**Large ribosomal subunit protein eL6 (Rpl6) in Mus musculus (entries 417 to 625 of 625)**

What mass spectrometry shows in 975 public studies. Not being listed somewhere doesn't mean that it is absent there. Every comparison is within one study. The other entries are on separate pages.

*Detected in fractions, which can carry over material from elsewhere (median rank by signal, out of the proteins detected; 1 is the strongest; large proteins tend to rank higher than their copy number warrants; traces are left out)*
cytotoxic T cells, culture medium — rank 71 of 1000 (1 study)
liver, post-nuclear supernatant — rank 140 of 3800 (1 study)
liver, nucleus — rank 120 of 2800 (1 study)
pancreas, soluble fraction — rank 150 of 4000 (1 study)
MC3T3-E1 cells, matrix vesicles — rank 95 of 1600 (1 study)
C2C12 myotubes, culture medium — rank 83 of 1200 (1 study)
cortical neuron soma, soma — rank 180 of 5800 (1 study)
testis, 80S ribosomes — rank 89 of 1400 (1 study)
cortical neurons, membranes — rank 110 of 1900 (1 study)
brown adipocytes, mitochondria — rank 150 of 3200 (1 study)
prostate dorsolateral lobe, extracellular matrix — rank 91 of 1200 (1 study)
embryonic fibroblasts, membranes — rank 160 of 3700 (1 study)
brain, pericentric heterochromatin — rank 140 of 2800 (1 study)
Neuro-2a cells, soluble fraction — rank 97 of 1300 (1 study)
cerebral cortex, synaptic fraction — rank 110 of 1700 (1 study)
brain, nucleus — rank 160 of 3100 (1 study)
heart, decellularized extracellular matrix — rank 140 of 2600 (1 study)
pancreas, extracellular matrix — rank 41 of 200 (1 study)
embryonic stem cells, chromatin — rank 170 of 3400 (6 studies, 17 to 470)
brain endothelial cells, culture medium — rank 130 of 2000 (1 study)
E0771 LM2 cells, plasma membrane — rank 170 of 3300 (1 study)
pancreatic islets, culture medium — rank 33 of 110 (1 study)
bone marrow neutrophils, neutrophil extracellular traps — rank 210 of 4600 (1 study)
cerebral cortex, cytosol — rank 300 of 8200 (1 study)
induced regulatory T cells, cell surface — rank 160 of 2400 (1 study)
heart left ventricle, soluble fraction — rank 210 of 3800 (1 study)
retina photoreceptor segments, photoreceptor segments — rank 200 of 3000 (1 study)
liver, nuclear extract — rank 290 of 6500 (1 study)
primary hepatocytes, culture medium — rank 200 of 2900 (1 study)
splenic dendritic cells, plasma membrane — rank 140 of 1400 (1 study)
dermal microvascular endothelial cells, extracellular vesicles — rank 230 of 3300 (1 study)
T-cell blasts, T-cell immunological synaptosomes — rank 230 of 3300 (1 study)
hippocampus, cytosol — rank 360 of 7800 (1 study)
RAW264.7 cells, extracellular vesicles — rank 130 of 930 (1 study)
skeletal muscle, insoluble fraction — rank 180 of 1800 (1 study)
4T1 cells, big extracellular vesicles — rank 110 of 620 (1 study)
liver, cytoplasm — rank 350 of 6600 (1 study)
Neuro-2a cells, insoluble fraction — rank 120 of 800 (1 study)
liver, mitochondria — rank 200 of 2200 (5 studies, 76 to 340)
hepatocytes, culture medium — rank 160 of 1400 (1 study)
retina, membranes — rank 230 of 2600 (2 studies, 190 to 280)
liver, pericentric heterochromatin — rank 210 of 2100 (1 study)
C2C12 cells, nucleus — rank 350 of 5800 (1 study)
epiblast stem cells, chromatin — rank 300 of 4000 (1 study)
B16-F10 cells, extracellular vesicles — rank 180 of 1400 (2 studies, 130 to 220)
4T1 cells, extracellular vesicles — rank 160 of 1100 (1 study)
liver, membranes — rank 290 of 3500 (1 study)
K7M2 cells, extracellular vesicles — rank 130 of 700 (1 study)
MIN6 cells, extracellular vesicles — rank 160 of 1100 (1 study)
intestinal organoids, mitochondria — rank 260 of 2700 (1 study)
lens, membranes — rank 93 of 330 (1 study)
8661 pancreatic cancer cells, culture medium — rank 270 of 2600 (1 study)
retina outer nuclear layer, outer nuclear layer — rank 300 of 3200 (1 study)
inferior colliculus, synaptosome-enriched P2 fraction — rank 380 of 4700 (1 study)
tail tendon, high salt/SDS extract — rank 190 of 1100 (1 study)
hippocampus, P2 membrane fraction — rank 310 of 2900 (1 study)
hippocampus, synaptosomes — rank 420 of 4800 (5 studies, 320 to 740)
embryonic stem cells, nuclear extract — rank 350 of 3200 (2 studies, 280 to 420)
9091 pancreatic cancer cells, culture medium — rank 320 of 2700 (1 study)
cerebral cortex, synaptosomes — rank 510 of 6400 (2 studies, 390 to 630)
T-cell blasts, exosomes — rank 360 of 3100 (1 study)
3T3-J2 fibroblasts, culture medium — rank 210 of 1100 (1 study)
early differentiated embryonic stem cells, chromatin — rank 420 of 4200 (1 study)
skeletal muscle, soluble fraction — rank 370 of 3100 (1 study)
cortical cultures, culture medium — rank 340 of 2500 (1 study)
primary hepatocytes, insoluble fraction — rank 320 of 2200 (1 study)
forebrain excitatory neurons, nucleus — rank 320 of 2100 (1 study)
Tm1 cells, culture medium — rank 210 of 940 (1 study)
bone marrow-derived dendritic cells, phagosomes — rank 330 of 2300 (1 study)
SCLC cells, extracellular vesicles — rank 330 of 2300 (1 study)
bone marrow neutrophils, neutrophil extracellular traps (Mus musculus with SFTS virus) — rank 450 of 4200 (1 study)
gonadal white adipocytes, culture medium — rank 580 of 6900 (1 study)
hippocampus, autophagic vesicles — rank 300 of 1800 (1 study)
lung, extracellular vesicles — rank 360 of 2600 (1 study)
brown adipose tissue, mitochondria — rank 380 of 2700 (2 studies, 360 to 410)
cytotoxic T cells, extracellular vesicles — rank 240 of 1100 (2 studies, 170 to 320)
T cells, extracellular vesicles — rank 190 of 620 (1 study)
lung, nuclear extract — rank 660 of 7400 (1 study)
cortical cultures, culture medium (Mus musculus with Human alphaherpesvirus 1) — rank 390 of 2600 (1 study)
embryonic fibroblasts, cytoplasm — rank 350 of 2000 (1 study)
MC38 cells, culture medium — rank 330 of 1800 (1 study)
spinal cord, insoluble fraction — rank 490 of 3800 (1 study)
tail tendon, soluble fraction — rank 410 of 2600 (1 study)
B16-F1 cells, extracellular vesicles — rank 320 of 1500 (1 study)
lung, insoluble fraction — rank 370 of 2000 (1 study)
liver, extracellular matrix — rank 450 of 2800 (1 study)
bone marrow c-Kit+ cells, culture medium — rank 270 of 1000 (1 study)
brain, synaptic vesicles — rank 480 of 3100 (1 study)
urinary bladder, integral membranes — rank 380 of 1800 (1 study)
bone marrow-derived macrophages, culture medium — rank 310 of 1200 (1 study)
kidney, extracted fraction — rank 430 of 2300 (1 study)
embryonic fibroblasts, chromatin gradient fraction 2 — rank 390 of 1900 (1 study)
heart, mitochondria — rank 390 of 1900 (4 studies, 340 to 620)
kidney, nuclear extract — rank 790 of 7200 (1 study)
liver, extracellular vesicles — rank 340 of 1400 (1 study)
B16-F1R2 cells, extracellular vesicles — rank 370 of 1500 (1 study)
lung, soluble fraction — rank 440 of 1900 (1 study)
hippocampus, soluble fraction — rank 390 of 1500 (1 study)
intestine, integral membranes — rank 460 of 1900 (1 study)
brain, membranes — rank 650 of 3900 (3 studies, 620 to 750)
heart, membranes — rank 640 of 3800 (2 studies, 460 to 820)
cultured cancer cell lines, extracellular vesicles — rank 390 of 1400 (1 study)
brain endothelial cells, extracellular vesicles — rank 750 of 4900 (1 study)
astrocytes, culture medium — rank 620 of 3400 (1 study)
striatum, synaptosomes — rank 1100 of 7800 (1 study)
embryonic fibroblasts, chromatin gradient fraction 4 — rank 560 of 1900 (1 study)
striatum, synaptic membranes — rank 700 of 3000 (1 study)
primary myoblasts, cytoplasm — rank 800 of 3800 (1 study)
spleen, integral membranes — rank 620 of 2200 (1 study)
gastrocnemius muscle, soluble fraction — rank 1000 of 4300 (1 study)
brain, synaptoneurosomes — rank 1000 of 4300 (1 study)
brain and spinal cord, myelin — rank 1200 of 4400 (1 study)

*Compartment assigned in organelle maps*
ribosome — kidney, liver, tibialis anterior muscle

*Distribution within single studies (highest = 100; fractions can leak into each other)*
blastocyst 100, morula 33, germinal vesicle oocytes 9, metaphase II oocytes 7, down to 2-cell embryo 1
liver 100, kidney 51, brain 29
intestinal crypt (Paneth cell-enriched) 100, intestinal villus 49, intestinal smooth muscle 24
thymus 100, spleen 70, lung 32, kidney 7
blastocyst 100, morula 59, 8-cell embryo 38, late 1-cell embryo 27, down to late 2-cell embryo 19
liver 100, kidney 52, brain 32
bone marrow 100, spleen 86, small intestine 65, stomach 51, down to skeletal muscle 23
paw skin 100, dorsal root ganglion 85, dorsal spinal cord 24, sciatic nerve 22
fractions of neural stem cells: cytosol 100, whole 51, nucleus 21
fractions of 4T1 cells: 2800 g pellet 100, small extracellular vesicles 72, large extracellular vesicles 66, blebbisomes 19, down to motile vesicles 2

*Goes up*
mouse oocytes and preimplantation embryos | 8-cell embryo vs 4-cell embryo | 1.9x (n=3)
aorta of Ldlr-deficient mice | high-fat diet vs regular chow diet, 6 months | 1.7x (n=4)
primary B cells from mouse lymph nodes, activated in culture | LPS + IL-4 stimulation vs naive | 2.2x (n=3)
primary B cells from mouse lymph nodes | activated vs naive | 3x (n=3)
CD19+ B cells sorted from lymph nodes of adult C57BL/6 mice | LPS and IL-4 (24 h) vs naive | 2.4x (n=3)
B cells purified from lymph nodes of adult C57BL/6 mice | anti-CD40 (40 h) vs naive | 1.6x (n=3)
B cells purified from lymph nodes of adult C57BL/6 mice | anti-CD40 + IL-4 (40 h) vs naive | 2.2x (n=3)
B cells purified from lymph nodes of adult C57BL/6 mice | anti-IgM (40 h) vs naive | 2.5x (n=3)
B cells purified from lymph nodes of adult C57BL/6 mice | anti-IgM + anti-CD40 (40 h) vs naive | 2.6x (n=3); this study has 2 more such comparisons
blastocysts from C57BL/6J female x PWK/PhJ male mice, cultured in vitro from 8-cell embryos vs full-grown oocytes of C57BL/6J female mice | blastocyst vs full-grown oocyte | 4.9x (n=2)
crude mitochondrial fraction from brown adipose tissue of adult mice | cold (6 °C) for 7 days vs thermoneutrality (30 °C) | quantified only in cold 7 d (n=3)
decellularized extracellular matrix of colon from mice | DSS colitis day 80 vs healthy | 4.1x (n=5)
corpus callosum of mice | lysolecithin lesion at 7 dpi vs no injection | quantified only in 7 dpi (n=4)
ribosome-associated proteins enriched by RAPIDASH from mouse E14 embryonic stem cells vs ribosome-containing sucrose cushion pellet from mouse E14 embryonic stem cells | RAPIDASH eluate vs sucrose cushion pellet | 1.5x (n=3)
epididymal visceral white adipose tissue of mice | 4 weeks high-fat diet then 4 weeks chow vs 8 weeks regular chow | 1.6x (n=5)
medium conditioned for 24 h by gonadal white adipose tissue adipocytes from high-fat-diet-fed mice | medium from Atg7 knockout adipocytes vs medium from wild type adipocytes, both on high-fat diet | 1.7x (n=4)
hearts of 26-day-old Bud23 fl/fl mice | Bud23 knockout (Mck-Cre) vs Cre-negative littermate control | 1.5x (n=3)
heart tissue of mice | heterozygous Chchd10 mutant knock-in vs wild type | 1.5x (n=4)
intestinal epithelial cells isolated from the colon of mice | wild-type Citrobacter rodentium infection vs uninfected | 1.4x (n=2)
extracellular vesicles from J774 mouse macrophage cultures | Coxiella burnetii infection vs uninfected | 1.7x
mitochondria isolated from liver of adult C3H/HeJ mice | DEN-induced tumor vs nontumor tissue of DEN-treated mice | 1.6x (n=9)
liver of adult male C57BL/6J mice | high-fat diet vs normal chow diet | 1.8x (n=2)
oocyte-like cells (mini-oocytes) induced in culture from mouse embryonic stem cells vs fully grown oocytes collected from ovaries of mice | 4F mini-oocytes (day 21) vs in vivo fully grown oocytes | 1.7x (n=3)
mouse oocytes and pre-implantation embryos, zona pellucida removed | morula vs 8-cell embryo | 7.4x (n=2)
mouse oocytes and preimplantation embryos | morula vs 8-cell embryo | 1.5x (n=3)
naive CD4+ T cells purified from spleens of mice | 24 h activation with anti-CD3/CD28 vs resting, young mice | 2x (n=3)
mouse NIH/3T3 fibroblasts | cycloheximide vs control | 1.8x (n=4)
primary hepatocytes isolated from liver of adult male C57BL/6NTac mice and 2D-cultured vs liver of adult male C57BL/6NTac mice | 24 h 2D culture of primary hepatocytes vs whole liver | 5.3x (n=8)
serum-free culture medium (secretome) of mouse RAW264.7 macrophages | repeated LPS stimulation (LPS-tolerant) vs single LPS stimulation | 2x (n=4)
phagosomes isolated from RAW264.7 mouse macrophages | IFN-γ activation vs resting | 2.2x (n=3)
retina of dark-reared C57BL/6J mice at about postnatal day 37 | rd10 retinal degeneration vs wild type, both dark-reared | 1.8x (n=4)
visceral white adipose tissue of adult male C57BL/6 mice | high-fat diet in low responders vs control diet | 1.6x (n=6)

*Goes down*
secreted proteins in concentrated culture supernatant of mouse 9091 pancreatic cancer cells | trametinib plus nintedanib (3 days) vs untreated | 1.5x (n=3)
conditioned medium (secretome) of cultured wild-type mouse bone marrow-derived macrophages | M1 polarisation vs M0, wild-type macrophages | 2.9x (n=4)
conditioned medium (secretome) of cultured c-Rel knockout mouse bone marrow-derived macrophages | M1 polarisation vs M0, c-Rel knockout macrophages | 1.6x (n=4)
brain of C57BL/6J mice | 4 weeks vs 1 week of age | 1.8x (n=9)
CD8 T cells sorted from lymph nodes of P14 TCR-transgenic mice after in vitro peptide stimulation | PD184352 (2 uM) vs no inhibitor, both GP33-stimulated for 24 h | 1.8x (n=3)
chromatin purified by SPACE from 46C mouse embryonic stem cells | 2i + LIF medium vs serum + LIF medium | 1.9x (n=2)
neutrophils differentiated from mouse Hoxb8 cells for 4 days vs mouse Hoxb8 cell-derived progenitors, before differentiation | day 4 neutrophils vs day 0 progenitors, control cells | 2.2x (n=3)
cytoplasmic fraction of livers from 3-month-old C57BL/6 mice | hepatocyte-specific Atg7 knockout vs control | 1.5x
liver of mice | high-fat diet vs normal chow diet | 1.7x (n=8)
quiescent primary lung fibroblasts from mice, grown to confluence in culture | 450 mOsm/l medium vs 350 mOsm/l control, both at 37 °C | 1.4x (n=2)
quiescent primary lung fibroblasts from mice, grown to confluence in culture | 32 °C vs 37 °C, both in 350 mOsm/l medium | 1.5x (n=2)
mouse lung tumor-derived cells expressing Eml4-Alk variant 3 | lorlatinib vs DMSO | 1.8x (n=4)
matrix vesicles isolated from extracellular matrix of MC3T3-E1 mouse osteoblast cultures | day 21 vs day 7 of osteogenic differentiation | 2.9x (n=3)
mouse MH22a hepatoma cells | tirapazamine-resistant subline (kept in 5 µM tirapazamine) vs parental line | 1.3x (n=3)
SILAC heavy-labelled mouse MIN6 insulinoma cells | lean-mouse adipocyte EVs (SEC) vs vehicle | 1.7x (n=4)
SILAC heavy-labelled mouse MIN6 insulinoma cells | lean-mouse adipocyte EVs (ultracentrifugation) vs vehicle | 1.6x (n=4)
neocortex lysate of CD-1 mice | E15.5 vs E14 | 2.3x (n=3)
sorted blood reticulocytes of mice | Maea conditional knockout vs wild type | 1.3x (n=3)
sciatic nerve of C57BL/6J mice | 14-week-old vs 4-week-old females | 1.5x (n=3)
tibialis anterior skeletal muscle of adult mice | p300/CBP double knockout (day 5) vs wild type | 1.3x (n=3)

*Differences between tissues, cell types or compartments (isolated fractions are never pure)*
Mus musculus 4T1 cells | big EVs vs small EVs | 1.8x higher (n=3)
extracellular vesicles from mouse 4T1 breast cancer cells | MoVes vs small EVs | 32x lower (n=3)
extracellular vesicles from mouse 4T1 breast cancer cells | MoVes vs large EVs | 37x lower (n=3)
Mus musculus brain | MDVs vs parental mitochondria, PINK1 wild-type | 7.3x higher (n=3)
Mus musculus brain | MDVs vs parental mitochondria, PINK1 knockout | 5x higher (n=3)
Mus musculus | brain capillary fraction vs whole brain lysate | 1.6x higher (n=4)
Mus musculus | isolated brain endothelial cells vs full brain tissue | 2.3x higher (n=4)
Mus musculus | dorsal spinal cord vs dorsal root ganglia | 3.5x lower (n=6)
laser-capture microdissected regions of mouse small intestine | crypt region (Paneth cell-enriched) vs smooth muscle | 3.8x higher (n=3)
Mus musculus | kidney vs brain | 1.7x higher (n=2)
Mus musculus | kidney vs brain | 1.6x higher (n=2)
Mus musculus nuclear extract | kidney vs liver, ZT4 | 3x lower (n=3)
Mus musculus nuclear extract | kidney vs liver, ZT7 | 3.5x lower (n=3)
Mus musculus | liver vs kidney | 1.7x higher (n=4)
Mus musculus | liver vs brain | 3.5x higher (n=2)
Mus musculus | liver vs brain | 3.1x higher (n=2)
Mus musculus | lung vs kidney | 3.8x higher (n=3)
Mus musculus membranes | lung vs liver | 1.8x lower (n=3)
Mus musculus nuclear extract | lung vs liver, ZT7 | 5.7x lower (n=3)
mouse neural stem cells | nucleus vs whole cell input | 2.4x lower (n=4)
mouse neural stem cells | nucleus vs cytosol | 4.5x lower (n=4)
Mus musculus | outer nuclear layer vs photoreceptor segments, in control mice | 2x lower (n=6)
Mus musculus T-cell blasts | TIS vs parental cell lysate | 1.6x lower (n=3)
Mus musculus T-cell blasts | exosomes vs parental cell lysate | 2x lower (n=3)
Mus musculus T-cell blasts | exosomes vs parental cell lysate | 1.7x lower (n=3)

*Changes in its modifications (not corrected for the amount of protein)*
S21 phosphorylation (P47911): mouse Ba/F3 pro-B cells expressing JAK2 | EPO vs untreated, wild-type JAK2 | 2.7x lower (n=4)
S21 phosphorylation (P47911): cultured hippocampal neurons from mouse embryos (DIV21) | high KCl (56 mM, 5 min) vs low KCl (5.6 mM, 5 min) | 1.5x higher (n=4)
S21 phosphorylation (P47911): hippocampus of adult male C57BL/6N mice | pilocarpine-induced status epilepticus vs mock treatment, both 4 h after, diazepam given to both | 1.7x higher (n=4)
S21 phosphorylation (P47911): mouse NIH3T3 cell clones stably expressing human Erk1 | day 3 vs day 1 after plating, wild-type Erk1 | 2.6x higher (n=3)
S21 phosphorylation (P47911): mouse NIH3T3 cell clones stably expressing human Erk1 | day 3 vs day 1 after plating, Erk1 R84H | 3.4x higher (n=3)
S21 phosphorylation (P47911): mouse NIH3T3 cell clones stably expressing human Erk1 | day 3 vs day 1 after plating, Erk1 R84S | 4.8x higher (n=3)
S26 phosphorylation (P47911): mouse Ba/F3 pro-B cells expressing JAK2 V617F | Ybx1 shRNA knockdown vs non-targeting shRNA | 1.6x lower (n=4)
S26 phosphorylation (P47911): hippocampus of adult male C57BL/6N mice | pilocarpine-induced status epilepticus vs mock treatment, both 4 h after, diazepam given to both | 1.4x higher (n=4)
S26 phosphorylation (P47911): isolated pancreatic islets of mice | norepinephrine (30 min) vs untreated | 1.4x lower (n=3)